## Small molecules in lungs of female C3H/HeN mice kept in room air

Whole lungs were taken from adult female C3H/HeN mice that had received a saline injection and breathed room air, as controls for a study of oxygen toxicity. Polar metabolites and free fatty acids were extracted with acetonitrile–water and measured by reversed-phase LC-MS in negative ionization mode. Compounds were named by accurate mass, so isomers with the same formula cannot be told apart.

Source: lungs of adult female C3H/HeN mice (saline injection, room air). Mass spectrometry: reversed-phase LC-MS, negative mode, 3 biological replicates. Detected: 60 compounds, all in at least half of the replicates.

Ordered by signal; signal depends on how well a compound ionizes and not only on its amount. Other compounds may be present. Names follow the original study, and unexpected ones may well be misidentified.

Linoleic acid; Docosahexaenoic acid; Palmitoleic acid; gamma-Linolenic acid; Myristic acid; Aspartic acid; Hypoxanthine; Uric acid; IMP; Glutamine; GMP; Ribose 5-phosphate; UMP; Citramalic acid; trans-Aconitic acid; Xanthine; Cysteinesulfinic acid; Adenine; Lysine; N-Acetylaspartic acid; Histidine; 3-Phosphoglyceric acid; CMP; Uridine.
Uracil; Pantothenic acid; Phenylalanine; Pyruvic acid; Gluconic acid; Serine; N-Acetylneuraminic acid; Tyrosine; Methionine; Citrulline; ADP-glucose; Aminoadipic acid; Retinoic acid; CDP; S-Adenosylhomocysteine; UTP; Imidazoleacetic acid; N-Acetylmethionine; Arachidic acid; N-Acetyllysine; CTP; Proline; 3-(2-Hydroxyphenyl)propanoic acid; 5-Hydroxymethyluracil.
Hydroxypyruvic acid; cAMP; Pyrrole-2-carboxylic acid; Orotic acid; Diaminopimelic acid; N-Acetylcysteine; N-Acetylasparagine; Guanine; 5-Hydroxyindoleacetic acid; Creatinine; Cystine; Kynurenic acid.

Free fatty acids lead the list, with linoleic, docosahexaenoic and palmitoleic acids well ahead of everything else, because carboxylic acids ionize readily in negative mode. Below them sit amino acids, purine nucleotides and their breakdown products, and glycolytic and pentose-phosphate intermediates.